## Rho GTPase-activating protein 44 (Arhgap44) in Mus musculus

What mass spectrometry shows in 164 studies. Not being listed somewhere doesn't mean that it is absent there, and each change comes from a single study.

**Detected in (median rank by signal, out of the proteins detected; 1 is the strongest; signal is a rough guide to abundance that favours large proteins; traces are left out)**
- midbrain: no. 580 of 5100 (1 study)
- thalamus: no. 1000 of 8800 (1 study)
- ventral tegmental area: no. 950 of 3200 (1 study)
- striatum: no. 1400 of 5400 (8 studies, middle half 1100 to 1800)
- prefrontal cortex: no. 1400 of 5600 (4 studies, 730 to 1600)
- corpus callosum: no. 1400 of 5100 (2 studies, 1200 to 1600)
- nucleus accumbens: no. 1300 of 3600 (2 studies, 1200 to 1300)
- brain: no. 1500 of 5000 (43 studies, middle half 1300 to 1800)
- hippocampus: no. 1500 of 4300 (36 studies, middle half 1200 to 1800)
- cerebral cortex: no. 1600 of 5000 (13 studies, middle half 1400 to 2100)
- olfactory bulb: no. 1700 of 5200 (2 studies, 1300 to 2100)
- cortex: no. 1800 of 5400 (2 studies, 1700 to 1900)
- hypothalamus: no. 1900 of 6000 (7 studies, 1300 to 3000)
- frontal cortex: no. 1900 of 5400 (2 studies, 1000 to 2800)
- dentate gyrus: no. 1700 of 3800 (2 studies)
- spinal cord: no. 1600 of 3500 (3 studies, 1500 to 1900)
- cerebellum: no. 2100 of 6000 (7 studies, 1400 to 3900)
- motor cortex: no. 1400 of 2100 (1 study)
- medial prefrontal cortex: no. 1500 of 2400 (1 study)
- forebrain excitatory neurons: no. 2200 of 4700 (1 study)
- mixed forebrain culture: no. 2000 of 3300 (1 study)
- primary neurons: no. 3300 of 9200 (1 study)
- hippocampal CA pyramidal cell layer: no. 2100 of 3800 (1 study)
- peripheral nerve: no. 2000 of 2900 (1 study)
- neural retina: no. 3000 of 6200 (2 studies, 2900 to 3100)
- retina: no. 2800 of 4800 (7 studies, 1800 to 3400)
- heart left ventricle: no. 2900 of 5100 (1 study)
- cortical neurons: no. 3500 of 6600 (2 studies, 3200 to 3800)
- sciatic nerve: no. 3700 of 6700 (4 studies, 3100 to 4000)
- liver: no. 4100 of 8100 (2 studies, 3300 to 4900)
- hippocampal neurons: no. 3900 of 7300 (2 studies, 3700 to 4000)
- thoracic aorta: no. 4200 of 7900 (1 study)
- kidney: no. 4400 of 8200 (2 studies, 3600 to 5100)
- forebrain: no. 4300 of 7600 (1 study)
- dorsal root ganglion: no. 4700 of 8800 (2 studies, 4600 to 4800)
- glomeruli: no. 5000 of 9700 (1 study)
- IMG microglial cells: no. 4800 of 8300 (1 study)
- lung: no. 4600 of 7400 (8 studies, middle half 3500 to 5300)
- testis: no. 5500 of 9500 (2 studies, 5200 to 5700)

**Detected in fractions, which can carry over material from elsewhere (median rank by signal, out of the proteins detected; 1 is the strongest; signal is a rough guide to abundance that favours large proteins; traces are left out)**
- cerebral cortex, synaptoneurosomes: no. 760 of 8600 (1 study)
- brain, membranes: no. 1100 of 4600 (1 study)
- cerebral cortex, synaptosomes: no. 1400 of 6400 (2 studies, 930 to 1800)
- hippocampus, synaptosomes: no. 1300 of 5000 (3 studies, 920 to 1900)
- hippocampus, cytosol: no. 2100 of 7800 (1 study)
- cerebral cortex, cytosol: no. 2200 of 8200 (1 study)

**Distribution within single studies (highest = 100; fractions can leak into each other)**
- brain 100, liver 25, kidney 20
- brain 100, liver 20, kidney 19
- brain 100, lung 31
- dorsal spinal cord 100, sciatic nerve 38, dorsal root ganglion 29

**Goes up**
- 4 weeks vs 1 week of age — brain of C57BL/6J mice — 2.8× (n=9)

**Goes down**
- glutamatergic neuron-specific Fbxo7 knockout vs wild type — synaptic membrane fraction from striatum of mice — 1.9× (n=3)

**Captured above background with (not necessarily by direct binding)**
- Homer1 turboID vs cytosolic turboID — streptavidin pull-downs of biotinylated proteins from mouse cortical neurons — 2.7× (n=2)
- Homer1 intrabody-TurboID vs control TurboID — biotinylated proteins captured from hippocampal CA1 pyramidal neurons of mice — 6.7× (n=4)
- BIN1 isoform 1-TurboID vs cytosolic TurboID proximity labeling — streptavidin pull-downs of TurboID-biotinylated proteins from hippocampus-cortex of adult C57BL/6J mice expressing TurboID in neurons after 5 days of biotin in drinking water — 2.9× (n=9)
- Advillin-Cre TurboID vs Cre-negative control, both given biotin water — streptavidin pull-downs from plantar paw skin of adult mice fed biotin water — quantified only in TurboID peripheral terminals (n=9)

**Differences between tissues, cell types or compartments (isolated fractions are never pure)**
- isolated brain endothelial cells vs full brain tissue — Mus musculus — 250× lower (n=4)
- cerebellum vs hippocampus, males — Mus musculus synaptic membranes — 1.8× lower (n=4)
- cerebellum vs frontal cortex — Mus musculus — 1.6× lower (n=8)
- dorsal spinal cord vs dorsal root ganglia — Mus musculus — 3.5× higher (n=6)
- kidney vs brain — Mus musculus — 5.2× lower (n=2)
- kidney vs brain — Mus musculus — 5.5× lower (n=2)
- liver vs brain — Mus musculus — 4× lower (n=2)
- liver vs brain — Mus musculus — 5.2× lower (n=2)
- lung vs liver, ZT7 — Mus musculus nuclear extract — quantified only in Lung ZT7 (n=3)

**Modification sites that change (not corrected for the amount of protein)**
- S598 phosphorylation (Q5SSM3): high KCl (56 mM, 5 min) vs low KCl (5.6 mM, 5 min) — cultured hippocampal neurons from mouse embryos (DIV21) — 2.9× lower (n=4)
- S636 phosphorylation (Q5SSM3): high KCl (56 mM, 5 min) vs low KCl (5.6 mM, 5 min) — cultured hippocampal neurons from mouse embryos (DIV21) — 1.5× lower (n=4)